== Proteins in crude venom of the honeybee Apis mellifera ==

Crude venom was squeezed from the venom glands and reservoirs of adult honeybees after rinsing to limit hemolymph carry-over, digested with trypsin and analysed by shotgun mass spectrometry. Spectra were matched to proteins predicted from a venom-gland transcriptome of the same species. Honeybee venom is a mix of small peptides such as the membrane-lysing melittin and the potassium-channel blocker apamin, together with larger enzymes and allergens such as phospholipase A2 and hyaluronidase.

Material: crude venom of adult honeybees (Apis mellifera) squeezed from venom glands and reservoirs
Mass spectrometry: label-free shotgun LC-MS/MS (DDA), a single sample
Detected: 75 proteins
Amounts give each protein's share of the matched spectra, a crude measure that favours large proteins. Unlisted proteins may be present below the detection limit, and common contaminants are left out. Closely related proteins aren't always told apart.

rank,gene_or_accession,protein,amount (ppm)
1,P00630,Phospholipase A2,320000
2,MELT,Melittin,79000
3,Q08169,Hyaluronidase,53000
4,Q5BLY4,Icarapin-like,43000
5,Q5BLY5,Venom acid phosphatase Acph-1,38000
6,LOC410337,Venom dipeptidyl peptidase 4,31000
7,P01500,Apamin,30000
8,P83563,Allergen Api m 6.03 / Api m 6.04,29000
9,P01499,Mast cell degranulating peptide,27000
10,Mrjp9,Major royal jelly protein 9,26000
11,408808,Prosaposin isoform X1,22000
12,408666,Uncharacterized protein LOC408666,19000
13,LOC724436,Phospholipase A2,18000
14,B2D0J5,Venom carboxylesterase-6,17000
15,Mrjp8,Major royal jelly protein 8,13000
16,Ppib,Peptidyl-prolyl cis-trans isomerase,12000
17,LOC408600,Nucleobindin-2,10000
18,724341,Endoplasmic reticulum resident protein 29,8900
19,Tsf1,Transferrin,8000
20,LOC100577054,Uncharacterized protein LOC100577054 isoform X2,7500
21,408851,Cysteine proteinase CG12163 isoform X1,7000
22,409398,Superoxide dismutase,7000
23,lys1,lysozyme,6100
24,LOC408874,chitinase,6100
25,LOC413324,Chitinase-like protein EN03 isoform X1,5100
26,410451,Carboxypeptidase,5100
27,Obp14,Odorant binding protein 14 precursor,4700
28,P56587,Tertiapin,4200
29,LOC410663,Selenoprotein F,4200
30,H9KQJ7,Omega-conotoxin-like protein 1,4200
31,Q8MQS8,Venom serine protease 34,4200
32,100577847,Uncharacterized protein LOC100577847 isoform X1,4200
33,550671,CLIP domain-containing serine protease,3700
34,LOC551435,Protein disulfide-isomerase,3700
35,LOC724816,Carboxypeptidase D isoform X1,3700
36,725215,acid phosphatase,3700
37,LOC552283,glutathione transferase,3700
38,LOC410975,Uncharacterized protein LOC410975 isoform X3,3700
39,LOC412898,peptidylglycine monooxygenase,3300
40,C1q-VP,C1q-like venom protein,3300
41,551205,Glucosidase II subunit alpha,3300
42,LOC552223,DnaJ homolog shv,3300
43,552086,Aldose 1-epimerase,2800
44,Hsc70-3,Endoplasmic reticulum chaperone BIP,2800
45,P56682,Chymotrypsin inhibitor,2800
46,LOC551005,Phosphotransferase,2800
47,100577527,Uncharacterized protein LOC100577527,2800
48,LOC725661,Uncharacterized protein LOC725661,2800
49,LOC113218958,Superoxide dismutase,2800
50,408950,Malate dehydrogenase,2800
51,LOC102656186,Trypsin-5 isoform X1,2300
52,LOC409468,A disintegrin and metalloproteinase with thrombospondin motifs 8 isoform X1,2300
53,CSP3,Antennal-specific protein 3c,2300
54,LOC408875,Alpha-crystallin B chain isoform X1,1900
55,LOC411014,Malate dehydrogenase,1900
56,408592,Uncharacterized protein LOC408592 isoform X1,1900
57,Cpap3-b,Cuticular protein analogous to peritrophins 3-B precursor,1900
58,LOC552678,Enolase,1900
59,LOC100576383,"alpha-1,2-Mannosidase",1900
60,LOC409143,Venom serine protease 34,1400
61,551273,Lysosomal Pro-X carboxypeptidase,1400
62,LOC551913,Protein CREG1,1400
63,551859,Calmodulin,1400
64,LOC409517,Digestive cysteine proteinase 1,1400
65,100576444,Chymotrypsin inhibitor,1400
66,724633,Histone H2B,1400
67,LOC412353,Polyubiquitin-A isoform X2,1400
68,408572,Transgelin,1400
69,410122,Glyceraldehyde-3-phosphate dehydrogenase,1400
70,LOC409954,thioredoxin-dependent peroxiredoxin,1400
71,LOC102655329,14-3-3 protein zeta,1400
72,LOC552228,Renin receptor isoform X1,1400
73,411647,Reticulocalbin-3,1400
74,LOC551763,Hypoxia up-regulated protein 1,1400
75,cytC,Cytochrome c,1400

The best-represented entries are the textbook honeybee venom components: phospholipase A2, melittin, hyaluronidase, icarapin, venom acid phosphatase, dipeptidyl peptidase 4, apamin, the allergen Api m 6 and mast cell degranulating peptide. Values are each protein's share of the sample's spectra, not amounts. Short peptides such as melittin, apamin and tertiapin produce few tryptic peptides, so these shares probably understate them relative to the large enzymes. Major royal jelly proteins 8 and 9 are known venom constituents in this species, while ER chaperones, protein disulfide-isomerase and the glycolytic enzyme enolase point to some carry-over of gland cell contents.